Bos taurus KYAT3 Kynurenine--oxoglutarate transaminase 3

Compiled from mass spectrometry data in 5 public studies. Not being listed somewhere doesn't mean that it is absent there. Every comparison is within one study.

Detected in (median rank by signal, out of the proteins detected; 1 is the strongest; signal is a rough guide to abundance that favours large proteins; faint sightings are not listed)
* sperm: rank 780 of 2000 (2 studies, 630 to 930)
* granulosa cells: rank 1500 of 4100 (1 study)
* testis: rank 2200 of 4400 (1 study)

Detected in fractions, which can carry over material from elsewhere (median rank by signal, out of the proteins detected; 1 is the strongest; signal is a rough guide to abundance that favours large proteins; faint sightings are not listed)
* heart, mitochondria: rank 660 of 3500 (1 study)